## Neurofascin-directed cell-surface proximity labeling in rat hippocampal neurons at 7 days in vitro

Cultured embryonic rat hippocampal neurons were labeled live with an antibody against the neurofascin ectodomain and an HRP-coupled secondary antibody, which uses biotin-phenol to biotinylate extracellular proteins within a few hundred nanometres. Biotinylated proteins were captured on streptavidin and compared with samples processed without the neurofascin antibody. By the end of the first week in culture, ankyrin-G begins to gather in the proximal axon and recruits neurofascin to the forming axon initial segment. Spectra were matched to mouse sequences, so rat proteins carry mouse names.

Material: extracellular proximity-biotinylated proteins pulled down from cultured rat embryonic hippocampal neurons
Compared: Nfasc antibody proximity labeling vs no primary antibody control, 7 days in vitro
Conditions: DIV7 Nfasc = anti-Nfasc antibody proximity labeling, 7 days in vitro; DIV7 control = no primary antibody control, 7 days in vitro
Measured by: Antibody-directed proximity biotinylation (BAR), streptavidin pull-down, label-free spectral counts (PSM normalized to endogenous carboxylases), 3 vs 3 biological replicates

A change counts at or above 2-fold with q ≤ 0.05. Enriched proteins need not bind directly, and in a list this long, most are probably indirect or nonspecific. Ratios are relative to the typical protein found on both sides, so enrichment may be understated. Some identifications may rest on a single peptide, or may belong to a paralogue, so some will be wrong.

Of 2115 proteins compared, 126 were enriched.

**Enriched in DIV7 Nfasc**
Ncam1 Neural cell adhesion molecule 1  110×, 3/3 agree
Cntn1 Contactin-1  81×, 3/3 agree
Lrp1 Prolow-density lipoprotein receptor-related protein 1  68×, 3/3 agree
Ctnna2 Catenin alpha-2  65×, 3/3 agree
Plxna4 Plexin-A4  57×, 3/3 agree
Atp1a3 Sodium/potassium-transporting ATPase subunit alpha-3  54×, 3/3 agree
Tenm2 Teneurin-2  53×, 3/3 agree
Nrxn1 Neurexin-1  48×, 3/3 agree
Ephb2 Ephrin type-B receptor 2  48×, 3/3 agree
Plxna2 Plexin-A2  46×, 3/3 agree
Tenm4 Teneurin-4  46×, 3/3 agree
Plxnb2 Plexin-B2  45×, 3/3 agree
Igsf3 Immunoglobulin superfamily member 3  43×, 3/3 agree
Ctnnb1 Catenin beta-1  42×, 3/3 agree
Nid1 Nidogen-1  40×, 3/3 agree
Nfasc Neurofascin  40×, 3/3 agree
Atp1a1 Sodium/potassium-transporting ATPase subunit alpha-1  38×, 3/3 agree
Ptprs Receptor-type tyrosine-protein phosphatase S  38×, 3/3 agree
Plxna1 Plexin-A1  37×, 3/3 agree
Dcc Netrin receptor DCC  34×, 3/3 agree
Atp1a2 Sodium/potassium-transporting ATPase subunit alpha-2  33×, 3/3 agree
Cxadr Coxsackievirus and adenovirus receptor homolog  32×, 3/3 agree
Astn1 Astrotactin-1  31×, 3/3 agree
L1cam Neural cell adhesion molecule L1  31×, 3/3 agree
Nrcam Neuronal cell adhesion molecule  29×, 3/3 agree
Ncam2 Neural cell adhesion molecule 2  28×, 3/3 agree
Edil3 EGF-like repeat and discoidin I-like domain-containing protein 3  28×, 3/3 agree
Nrp1 Neuropilin-1  28×, 3/3 agree
Celsr3 Cadherin EGF LAG seven-pass G-type receptor 3  26×, 3/3 agree
Neo1 Neogenin  26×, 3/3 agree
Adgrl1 Adhesion G protein-coupled receptor L1  26×, 3/3 agree
Celsr2 Cadherin EGF LAG seven-pass G-type receptor 2  26×, 3/3 agree
Slit2 Slit homolog 2 protein  25×, 3/3 agree
Ptprd Receptor-type tyrosine-protein phosphatase delta  24×, 3/3 agree
Cdh2 Cadherin-2  23×, 3/3 agree
Lrrc4b Leucine-rich repeat-containing protein 4B  23×, 3/3 agree
Csmd1 CUB and sushi domain-containing protein 1  23×, 3/3 agree
Fat3 Protocadherin Fat 3  21×, 3/3 agree
Alcam CD166 antigen  21×, 3/3 agree
Jup Junction plakoglobin  20×, 3/3 agree
Cacna2d1 Voltage-dependent calcium channel subunit alpha-2/delta-1  19×, 3/3 agree
Grm5 Metabotropic glutamate receptor 5  19×, 3/3 agree
Slit1 Slit homolog 1 protein  18×, 3/3 agree
Negr1 Neuronal growth regulator 1  18×, 3/3 agree
Epha4 Ephrin type-A receptor 4  17×, 3/3 agree
Ephb1 Ephrin type-B receptor 1  17×, 3/3 agree
Tenm1 Teneurin-1  17×, 3/3 agree
Nlgn3 Neuroligin-3  16×, 3/3 agree
Nrp2 Neuropilin-2  16×, 3/3 agree
Sdk2 Protein sidekick-2  16×, 3/3 agree
Slit3 Slit homolog 3 protein  15×, 3/3 agree
Gria2 Glutamate receptor 2  15×, 3/3 agree
Cadm1 Cell adhesion molecule 1  15×, 3/3 agree
Itgb1 Integrin beta-1  15×, 3/3 agree
Lama1 Laminin subunit alpha-1  15×, 3/3 agree
Igsf8 Immunoglobulin superfamily member 8  14×, 3/3 agree
Aplp2 Amyloid beta precursor like protein 2  14×, 3/3 agree
Gabbr2 Gamma-aminobutyric acid type B receptor subunit 2  14×, 3/3 agree
Cdh13 Cadherin-13  14×, 3/3 agree
Nlgn2 Neuroligin-2  13×, 3/3 agree
Nrxn3 Neurexin-3  12×, 3/3 agree
App Amyloid-beta precursor protein  12×, 3/3 agree
Ly6h Lymphocyte antigen 6H  12×, 3/3 agree
Adgrl3 Adhesion G protein-coupled receptor L3  12×, 3/3 agree
Islr2 Immunoglobulin superfamily containing leucine-rich repeat protein 2  12×, 3/3 agree
Gria1 Glutamate receptor 1  12×, 3/3 agree
Cdh8 Cadherin-8  12×, 3/3 agree
Plxna3 Plexin-A3  12×, 3/3 agree
Ptpro Receptor-type tyrosine-protein phosphatase O  12×, 3/3 agree
Ptprf Receptor-type tyrosine-protein phosphatase F  12×, 3/3 agree
Lingo1 Leucine-rich repeat and immunoglobulin-like domain-containing nogo receptor-interacting protein 1  12×, 3/3 agree
Lamc1 Laminin subunit gamma-1  12×, 3/3 agree
Pcdh8 Protocadherin-8  11×, 3/3 agree
Crtac1 Cartilage acidic protein 1  11×, 3/3 agree
Kctd12 BTB/POZ domain-containing protein KCTD12  11×, 3/3 agree
Flrt3 Leucine-rich repeat transmembrane protein FLRT3  11×, 3/3 agree
Cntnap4 Contactin-associated protein-like 4  11×, 3/3 agree
Gabrb3 Gamma-aminobutyric acid receptor subunit beta-3  11×, 3/3 agree
Dag1 Dystroglycan 1  11×, 3/3 agree
Dchs1 Protocadherin-16  11×, 3/3 agree
Pcdh19 Protocadherin-19  9.8×, 3/3 agree
Atp1b1 Sodium/potassium-transporting ATPase subunit beta-1  9.6×, 3/3 agree
Thsd7a Thrombospondin type-1 domain-containing protein 7A  9.3×, 3/3 agree
Ahcy Adenosylhomocysteinase  9.2×, 3/3 agree
Kiaa1549 UPF0606 protein KIAA1549  9.2×, 3/3 agree
Ctnna1 Catenin alpha-1  9.1×, 3/3 agree
Cadm3 Cell adhesion molecule 3  9×, 3/3 agree
Slc39a10 Zinc transporter ZIP10  8.9×, 3/3 agree
Gpc2 Glypican-2  8.7×, 3/3 agree
Lrrc8a Volume-regulated anion channel subunit LRRC8A  8.3×, 3/3 agree
Igf1r Insulin-like growth factor 1 receptor  8.2×, 3/3 agree
Csmd3 CUB and sushi domain-containing protein 3  8.1×, 3/3 agree
Elfn2 Protein phosphatase 1 regulatory subunit 29  7.9×, 3/3 agree
Epha7 Ephrin type-A receptor 7  7.8×, 3/3 agree
Gabra2 Gamma-aminobutyric acid receptor subunit alpha-2  7.8×, 3/3 agree
Gpm6a Neuronal membrane glycoprotein M6-a  7.8×, 3/3 agree
Lsamp Limbic system-associated membrane protein  7.8×, 3/3 agree
Efnb3 Ephrin-B3  7.3×, 3/3 agree
Podxl2 Podocalyxin-like protein 2  7.1×, 3/3 agree
Grik3 Glutamate receptor ionotropic, kainate 3  6.9×, 3/3 agree
Ntng2 Netrin-G2  6.9×, 3/3 agree
Ptprk Receptor-type tyrosine-protein phosphatase kappa  6.9×, 3/3 agree
Ntrk3 NT-3 growth factor receptor  6.9×, 3/3 agree
Lrrc8d Volume-regulated anion channel subunit LRRC8D  6.9×, 3/3 agree
Adgrb1 Adhesion G protein-coupled receptor B1  6.9×, 3/3 agree
Gabrb1 Gamma-aminobutyric acid receptor subunit beta-1  6.7×, 3/3 agree
Nptxr Neuronal pentraxin receptor  6.3×, 3/3 agree
Tfrc Transferrin receptor protein 1  6.3×, 3/3 agree
Ptgfrn Prostaglandin F2 receptor negative regulator  6.3×, 3/3 agree
Nectin1 Nectin-1  6.3×, 3/3 agree
Epha6 Ephrin type-A receptor 6  6.3×, 3/3 agree
Ntrk2 BDNF/NT-3 growth factors receptor  6.3×, 3/3 agree
Epha5 Ephrin type-A receptor 5  6.3×, 3/3 agree
Nlgn1 Neuroligin-1  6.2×, 3/3 agree
Adgrb3 Adhesion G protein-coupled receptor B3  5.9×, 3/3 agree
Slitrk5 SLIT and NTRK-like protein 5  5.9×, 3/3 agree
Prnp Major prion protein  5.5×, 3/3 agree
Sdcbp Syntenin-1  5.5×, 3/3 agree
Epha3 Ephrin type-A receptor 3  5.2×, 3/3 agree
Gabrb2 Gamma-aminobutyric acid receptor subunit beta-2  4.7×, 3/3 agree
Gabrg2 Gamma-aminobutyric acid receptor subunit gamma-2  4.7×, 3/3 agree
Grm3 Metabotropic glutamate receptor 3  4.7×, 3/3 agree
Ephb3 Ephrin type-B receptor 3  4.7×, 3/3 agree
Gria4 Glutamate receptor 4  4.4×, 3/3 agree
Cdh7 Cadherin-7  4.2×, 3/3 agree
Chd4 Chromodomain-helicase-DNA-binding protein 4  4.2×, 3/3 agree

Neurofascin is strongly enriched, alongside its known partners and neighbors at the axon initial segment, Nrcam, L1cam and Contactin-1. Much of the rest consists of axon-guidance and adhesion receptors (plexins, teneurins, Dcc, Ptprs, Celsr3), consistent with labeling along growing axons. Cytoplasmic catenins likely come along with labeled cadherin complexes.